# Homo sapiens ZFAND2B, AN1-type zinc finger protein 2B

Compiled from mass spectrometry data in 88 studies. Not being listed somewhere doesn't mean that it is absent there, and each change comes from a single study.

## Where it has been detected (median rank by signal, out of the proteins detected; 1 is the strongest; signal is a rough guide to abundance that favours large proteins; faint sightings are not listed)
- IMR-90 cells	no. 1100 of 7500 (1 study)
- platelets	no. 1700 of 3300 (2 studies, 1400 to 2000)
- motor cortex	no. 1800 of 3000 (1 study)
- HCT116 cells	no. 3200 of 6700 (4 studies, 2300 to 7400)
- blood platelets	no. 2400 of 3700 (2 studies, 2300 to 2600)
- SW480 cells	no. 3800 of 8500 (1 study)
- HEK293T cells	no. 4200 of 9600 (3 studies, 3400 to 6800)
- peripheral blood mononuclear cells	no. 3500 of 6600 (1 study)
- MV4-11 cells	no. 3400 of 6000 (2 studies, 1600 to 5100)
- iPSC-derived macrophages	no. 4300 of 9100 (1 study)
- 143B cells	no. 3100 of 4500 (1 study)
- jejunal enterocytes	no. 3700 of 6200 (1 study)
- microglia	no. 4100 of 7200 (1 study)
- mammary xenograft tumor (Homo sapiens with Mus musculus)	no. 4300 of 8100 (1 study)
- OVCAR-8 cells	no. 3700 of 6000 (1 study)
- embryonic stem cells	no. 4100 of 7200 (1 study)
- U2OS cells	no. 4500 of 8700 (2 studies, 3400 to 5600)
- mobilized peripheral blood CD34+ cells	no. 4500 of 8300 (1 study)
- A549 cells	no. 3900 of 6300 (2 studies, 1500 to 6300)
- bone marrow plasma cells	no. 3800 of 5900 (1 study)
- aortic smooth muscle cells	no. 3600 of 5300 (1 study)
- SNU-423 cells	no. 4100 of 6600 (1 study)
- skin fibroblasts	no. 4300 of 7300 (2 studies, 3100 to 5600)
- jejunal enteroids	no. 4200 of 6700 (1 study)
- HepG2 cells	no. 4600 of 8200 (5 studies, 3400 to 5700)
- 1BR3-hTERT cells	no. 4400 of 7400 (1 study)
- K562 cells	no. 4200 of 6700 (2 studies, 2600 to 5800)
- Hep3B2.1-7 cells	no. 4200 of 6600 (1 study)
- BJ-5ta cells	no. 4300 of 6400 (1 study)
- A-498 cells	no. 4600 of 7400 (1 study)
- U937 cells	no. 4300 of 6400 (3 studies, 1800 to 4400)
- leukemic stem/progenitor cells	no. 4800 of 7800 (1 study)
- colorectal cancer organoids	no. 4300 of 6200 (1 study)
- brain endothelial cells	no. 5000 of 8500 (1 study)
- HFFF-TERT fibroblasts (Homo sapiens with Human betaherpesvirus 5)	no. 4800 of 7800 (1 study)
- iPSC-derived neurons	no. 4800 of 7400 (2 studies, 4000 to 5500)
- SaOS-2 cells	no. 4600 of 7000 (1 study)
- 1321N1 cells	no. 5800 of 11000 (1 study)
- blood outgrowth endothelial cells	no. 5100 of 8300 (1 study)
- MCF7 cells	no. 4700 of 6900 (2 studies, 4500 to 4800)
- U1 cells (Homo sapiens with Human immunodeficiency virus 1)	no. 4500 of 6400 (1 study)
- MDA-MB-468 cells	no. 5300 of 8800 (2 studies, 4400 to 6100)
- Jurkat cells	no. 4700 of 7000 (2 studies, 4500 to 5000)
- LS180 cells	no. 5900 of 11000 (1 study)
- A2780 cells	no. 4900 of 7300 (1 study)
- LP-1 cells	no. 5100 of 8100 (1 study)
- SNU-C5 cells	no. 5100 of 8000 (1 study)
- kidney endothelial cells	no. 5300 of 8500 (1 study)
- SNU-C5 cells (Homo sapiens with Escherichia coli)	no. 5600 of 9100 (1 study)
- colon organoids	no. 5100 of 7500 (1 study)
- HEK293 cells	no. 5700 of 9300 (2 studies, 4500 to 7000)
- lung endothelial cells	no. 5500 of 8500 (1 study)
- SK-MEL-28 cells	no. 6200 of 11000 (1 study)
- BLM cells	no. 5300 of 7700 (1 study)
- NB1 cells	no. 5500 of 8300 (2 studies, 4500 to 6500)
- OPM-2 cells	no. 5400 of 8100 (1 study)
- liver endothelial cells	no. 5600 of 8400 (1 study)
- endothelial colony forming cells	no. 5500 of 8300 (1 study)
- Huh7 cells	no. 6100 of 9800 (3 studies, 4900 to 6200)
- colorectal tumor	no. 6300 of 10000 (1 study)
- PANC-1 cells	no. 5800 of 8600 (1 study)
- HT-29 cells	no. 6300 of 9400 (2 studies)

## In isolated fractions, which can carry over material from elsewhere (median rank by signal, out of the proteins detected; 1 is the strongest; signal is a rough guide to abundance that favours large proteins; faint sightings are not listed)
- IMR-90 cells, soluble fraction	no. 1100 of 7100 (1 study)
- IMR-90 cells, insoluble fraction	no. 1800 of 7300 (1 study)

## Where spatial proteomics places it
- cytosol (UniProt gives endoplasmic reticulum)	NCI-H2009 cells, HEK293 cells, A549 cells
- cytosol, including cytoskeleton (UniProt gives endoplasmic reticulum)	HCC827 cells, MCF7 cells, NCI-H322 cells

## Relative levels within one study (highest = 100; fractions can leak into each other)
- haematopoietic and lymphoid cancer cell lines 100, bone cancer cell lines 88, large intestine cancer cell lines 73, liver cancer cell lines 66, down to pleura cancer cell lines 38
- HCC70 cells 100, HCC1569 cells 94, MCF7 cells 69, BT-549 cells 62, down to HCC1954 cells 46
- MDA-MB-468 cells 100, MDA-MB-453 cells 70, BT-549 cells 50, SUM185PE cells 49, down to HCC2157 cells 35

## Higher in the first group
- human Calu-3 cells; SARS-CoV-2 infection (24 h) vs mock: 1.5x (n=3)
- induced hepatocytes differentiated from human iPSCs in culture vs human induced pluripotent stem cells; induced hepatocytes vs iPSCs, both control: 2.2x (n=5)
- human hiPSC-derived Ngn2-induced neurons vs human hiPSCs; Ngn2-induced neurons (18 days) vs hiPSCs: 3x (n=2)
- human Ff-I01 iPSCs differentiated into hepatocyte-like cells in 2D culture; day 11 of differentiation vs day 0 iPSCs: 2.3x (n=3)
- human Ff-I01 iPSCs differentiated into hepatocyte-like cells in 2D culture; day 13 of differentiation vs day 0 iPSCs: 2.6x (n=3)
- human Ff-I01 iPSCs differentiated into hepatocyte-like cells in 2D culture; day 17 of differentiation vs day 0 iPSCs: 3.3x (n=2)
- human Ff-I01 iPSCs differentiated into hepatocyte-like cells in 2D culture; day 21 of differentiation vs day 0 iPSCs: 3.5x (n=3)
- lysosomes isolated by Lyso-IP from human K562 CRISPRi cells (total lysosomal extract); ATP6V1E1 knockdown vs non-targeting control: 2.1x (n=3)

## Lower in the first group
- human HCT-116 colon cancer cells; CB039 (24 h) vs DMSO: 1.6x (n=4)
- human HEK293T cells; MG132 vs DMSO in complete medium: 1.6x (n=4)
- human HEK293T cells; MLN4924 vs DMSO in complete medium: 1.5x (n=4)
- human HEK293T cells; MG132 vs DMSO in cysteine-free medium: 1.7x (n=4)
- human HEK293T cells; MLN4924 vs DMSO in cysteine-free medium: 1.6x (n=4)
- proliferative early-passage human IMR90 lung fibroblasts; serum starvation (0.01% FBS, 1 day) vs complete medium: 1.5x (n=3)
- human iPSC-derived (KOLF2.1J) neurons differentiated for 21 days; HSV-1 (MOI 1, 5 days) vs mock infection: 1.8x (n=3)
- immortalized human KM155C25 skeletal muscle satellite cells; differentiation day 1 (24 h) vs proliferating myoblasts (day -1): 1.4x (n=3)
- immortalized human KM155C25 skeletal muscle satellite cells; differentiation day 2 (48 h) vs proliferating myoblasts (day -1): 1.5x (n=3)
- immortalized human KM155C25 skeletal muscle satellite cells; differentiation day 3 (72 h) vs proliferating myoblasts (day -1): 1.5x (n=3)
- immortalized human KM155C25 skeletal muscle satellite cells; differentiation day 4 (96 h) vs proliferating myoblasts (day -1): 1.4x (n=3)
- human NCI-H1944 lung adenocarcinoma cells; IFN-γ (48 h) vs no IFN-γ, both with PTP4A1 siRNA: 1.3x (n=3)
- human PaTu-8988T pancreatic cancer cells; 5 uM brequinar (24 h) vs DMSO: 1.4x (n=3)
- human ReNcell neural stem cells differentiated into neurons; day 3 vs day 0 of neuronal induction, 2D culture: 1.6x (n=2)
- human induced pluripotent stem cell-derived retinal pigment epithelium monolayers; 48 h after enzymatic dissociation vs undissociated monolayer: 1.5x (n=3)
- PMA-differentiated human THP-1 macrophages; MVA infection (12 h) vs mock-infected (12 h): 1.3x (n=2)

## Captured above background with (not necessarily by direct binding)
- anti-FLAG Virotrap particle pull-downs from human HEK293T cells; mature ISG15 bait vs eDHFR bait, both with interferon-α for 24 h: quantified only in ISG15 + IFN (n=4)
- streptavidin pull-downs of biotinylated proteins from human HEK293T cells transiently expressing APEX2 fusion proteins; GPER1-APEX2 proximity labelling vs APEX2-NES control: 2.6x (n=3)

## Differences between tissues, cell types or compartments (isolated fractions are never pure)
- Homo sapiens CD4+ T cells; nucleus vs cytosol, resting cells: 3.1x lower (n=3)
- Homo sapiens CD4+ T cells; membrane/organelle fraction vs cytosol, resting cells: 1.9x lower (n=3)
- Homo sapiens; HepG2 cells vs PH5CH hepatocytes: 1.7x higher (n=3)
- extracellular vesicles from conditioned medium of human Jurkat cells; 100,000 g pellet vs 10,000 g pellet: 2.7x higher (n=3)

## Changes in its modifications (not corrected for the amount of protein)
- K214 ubiquitination (GlyGly on lysine) (Q8WV99): human TMD8 B-cell lymphoma cells; CSK inhibitor (5 min) vs DMSO: 2x higher (n=2)
- S173 phosphorylation (Q8WV99): human BT-474 cells; 10% serum (10 min) vs untreated: 50x higher (n=4)
- S183 phosphorylation (Q8WV99): washed blood platelets from healthy adult volunteers; CRP-XL (10 µg/ml, 5 min) vs resting: 1.7x higher (n=5)
- S183 phosphorylation (Q8WV99): human HaCaT cells; 10% serum (10 min) vs untreated: 44x higher (n=4)
- T185 phosphorylation (Q8WV99): washed blood platelets from healthy adult volunteers; CRP-XL (10 µg/ml, 5 min) vs resting: 1.8x higher (n=5)